# Ndrg4 – Protein NDRG4 in Mus musculus [Q8BTG7]

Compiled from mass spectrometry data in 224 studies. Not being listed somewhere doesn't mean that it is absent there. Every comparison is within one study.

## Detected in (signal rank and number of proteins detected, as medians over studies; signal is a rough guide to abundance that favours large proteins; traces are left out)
midbrain  no. 420 of 5100 (1 study)
olfactory bulb  no. 450 of 3600 (3 studies, 410 to 680)
hippocampal neurons  no. 680 of 7300 (2 studies, 580 to 780)
mixed forebrain culture  no. 530 of 3300 (1 study)
brainstem  no. 670 of 5000 (2 studies, 570 to 770)
cultured hippocampal neurons  no. 650 of 4400 (1 study)
striatum  no. 700 of 4900 (10 studies, middle half 560 to 830)
primary neurons  no. 730 of 5000 (2 studies, 520 to 950)
cerebrospinal fluid  no. 450 of 1500 (6 studies, 260 to 630)
nucleus accumbens  no. 690 of 3400 (2 studies, 610 to 770)
frontal cortex  no. 780 of 4200 (3 studies, 570 to 940)
spinal cord  no. 700 of 3300 (6 studies, 600 to 1000)
ventral tegmental area  no. 720 of 3200 (1 study)
hypothalamus  no. 820 of 3900 (9 studies, middle half 700 to 1000)
cortex  no. 860 of 4200 (3 studies, 300 to 1200)
thalamus  no. 970 of 5200 (2 studies, 810 to 1100)
corpus callosum  no. 990 of 5100 (2 studies, 850 to 1100)
dorsal root ganglion  no. 1200 of 7900 (3 studies, 1000 to 2000)
cortico-hippocampal neurons  no. 870 of 3800 (1 study)
brain  no. 1100 of 5000 (43 studies, middle half 890 to 1300)
hippocampus  no. 1000 of 4200 (41 studies, middle half 790 to 1300)
prefrontal cortex  no. 1200 of 5600 (4 studies, 870 to 2000)
hippocampal CA pyramidal cell layer  no. 1000 of 3800 (1 study)
cerebellum  no. 1000 of 3600 (11 studies, middle half 750 to 1100)
cerebral cortex  no. 1200 of 4800 (14 studies, middle half 980 to 1600)
medial forebrain bundle  no. 730 of 1500 (1 study)
full-grown oocytes  no. 1200 of 3800 (2 studies, 1000 to 1300)
mini-oocytes  no. 1500 of 6000 (1 study)
ventral mesencephalon  no. 760 of 1500 (1 study)
medial prefrontal cortex  no. 990 of 2400 (1 study)
cortical neurons  no. 1500 of 5200 (8 studies, middle half 970 to 1900)
sciatic nerve  no. 1600 of 6400 (5 studies, 1200 to 2900)
dentate gyrus granule cell layer  no. 1300 of 3700 (1 study)
caudate putamen  no. 880 of 1500 (1 study)
forebrain  no. 1600 of 4700 (2 studies, 950 to 2200)
MII oocytes  no. 1700 of 5200 (3 studies, 1600 to 1900)
late 1-cell embryo  no. 1800 of 5200 (2 studies, 1700 to 1800)
oocytes  no. 1600 of 3600 (4 studies, 1300 to 1800)
late 2-cell embryo  no. 1900 of 5200 (2 studies)
dentate gyrus  no. 1700 of 3800 (2 studies, 1600 to 1700)
circle of Willis  no. 1700 of 4000 (1 study)
metaphase II oocytes  no. 1100 of 1600 (1 study)
hippocampal slice culture  no. 1200 of 1800 (1 study)
neural retina  no. 2300 of 6200 (2 studies, 1600 to 2900)
retina  no. 2200 of 5900 (6 studies, 1500 to 3300)
motor cortex  no. 1300 of 2100 (1 study)
2-cell embryo  no. 1400 of 2200 (1 study)
forebrain excitatory neurons  no. 2100 of 4700 (1 study)
heart  no. 2300 of 4800 (7 studies, 1600 to 4100)
peripheral nerve  no. 1800 of 2900 (1 study)
1-cell embryo  no. 1700 of 2500 (1 study)
Purkinje cells  no. 1800 of 2600 (1 study)
cardiac outflow tract  no. 3000 of 6200 (1 study)
cortical cultures  no. 2500 of 4200 (1 study)
C2C12 cells  no. 3400 of 7200 (1 study)
cortical neurons (Mus musculus with West Nile virus)  no. 2900 of 4800 (1 study)
cardiomyocytes  no. 3300 of 5500 (3 studies, 580 to 3600)
MIN6 cells  no. 4100 of 8300 (1 study)
astrocytes  no. 3700 of 6200 (1 study)
cortical astrocytes  no. 3900 of 6500 (1 study)
embryonic fibroblasts  no. 4900 of 8800 (1 study)
hippocampal graft (Homo sapiens with Mus musculus)  no. 4700 of 7600 (1 study)
brain endothelial cells  no. 4700 of 7200 (1 study)

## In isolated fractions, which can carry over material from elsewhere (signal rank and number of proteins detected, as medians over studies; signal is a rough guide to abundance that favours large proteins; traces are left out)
cortical neuron neurites, neurites  no. 510 of 4500 (1 study)
hippocampus, cytosol  no. 710 of 7800 (1 study)
cerebral cortex, cytosol  no. 770 of 8200 (1 study)
striatum, synaptosomes  no. 770 of 7800 (1 study)
inferior colliculus, synaptosome-enriched P2 fraction  no. 650 of 4700 (1 study)
cerebral cortex, synaptoneurosomes  no. 970 of 8600 (1 study)
brain, membranes  no. 750 of 4600 (1 study)
frontal cortex, synaptosomes  no. 610 of 3000 (1 study)
cortical neuron soma, soma  no. 940 of 5800 (1 study)
brain, synaptoneurosomes  no. 830 of 4300 (1 study)
brain, extracellular vesicles  no. 620 of 2100 (1 study)
synaptosomes  no. 850 of 3000 (1 study)
hippocampus, synaptosomes  no. 1100 of 5000 (3 studies, 820 to 1300)
striatum, synaptic membranes  no. 870 of 3000 (1 study)
cerebral cortex, synaptosomes  no. 1300 of 6400 (2 studies, 1200 to 1400)

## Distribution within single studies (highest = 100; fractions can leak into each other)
brain 100, kidney 5, liver 3
MII oocytes 100, late 1-cell embryo 95, late 2-cell embryo 86, 4-cell embryo 78, down to blastocyst 5
brain 100, liver 12, kidney 11
brain 100, stomach 4, heart 4, large intestine 3
dorsal spinal cord 100, dorsal root ganglion 58, sciatic nerve 34
tectum 100, olfactory bulb 82, striatum 82, hippocampus 79, down to cerebellum 50

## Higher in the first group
Rbm20-R636Q homozygous (DCM) vs wild type, both given PBS, in hearts of mice: 1.4× (n=4)
polypharmacy vs control, old males, in left ventricle of old male C57BL/6JArc mice: 1.8× (n=7)
K6W-Ub transgenic vs wild type, at postnatal day 1, in whole lenses of postnatal day 1 C57BL/6J mice: 2.7× (n=3)
Ndufs4 knockout vs non-targeting control, in allograft tumors of mouse melanoma cells grown in C57BL/6 mice: 2× (n=4)
postnatal day 15 vs day 10, in oocytes isolated from mouse ovaries: 1.6× (n=6)
retinoic acid (36 h) vs untreated, in in vitro cultured undifferentiated spermatogonia from mouse testis: 1.5× (n=3)

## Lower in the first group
8-cell embryo vs 4-cell embryo, in mouse oocytes and preimplantation embryos: 1.5× (n=3)
blastocyst vs full-grown oocyte, in blastocysts from C57BL/6J female x PWK/PhJ male mice, cultured in vitro from 8-cell embryos vs full-grown oocytes of C57BL/6J female mice: quantified only in Full-grown oocyte (n=2)
Alpk3 W1538X mutant (control AAV9) vs wild type, in hearts of adult C57BL/6J mice: 2.3× (n=5)
Kdm5b knockout pool vs wild type, in immortalized adult-derived mouse microglial (IMG) cells: 2.3× (n=3)
8F mini-oocytes (day 21) vs in vivo fully grown oocytes, in oocyte-like cells (mini-oocytes) induced in culture from mouse embryonic stem cells vs fully grown oocytes collected from ovaries of mice: 2.2× (n=3)

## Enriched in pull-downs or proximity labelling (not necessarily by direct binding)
APEX2 labeling vs APEX2-negative control, in streptavidin pull-downs from striatum of adult mice with APEX2 expressed in dopaminergic neurons: 11× (n=4)
APEX2 labeling vs APEX2-negative control, in streptavidin pull-downs from ventral midbrain of adult mice with APEX2 expressed in dopaminergic neurons: quantified only in VM APEX2 (n=4)

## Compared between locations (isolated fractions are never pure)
pericentric heterochromatin vs whole nuclei, brain, in Mus musculus brain: quantified only in brain nuclei (n=3)
brain capillary fraction vs whole brain lysate, in Mus musculus: 5.8× lower (n=4)
isolated brain endothelial cells vs full brain tissue, in Mus musculus: quantified only in Full brain (n=4)
cerebellum vs hippocampus, males, in Mus musculus synaptic membranes: 1.7× lower (n=4)
dorsal spinal cord vs dorsal root ganglia, in Mus musculus: 1.7× higher (n=6)
kidney vs brain, in Mus musculus: 19× lower (n=2)
kidney vs brain, in Mus musculus: 9.3× lower (n=2)
liver vs brain, in Mus musculus: 39× lower (n=2)
liver vs brain, in Mus musculus: 8.5× lower (n=2)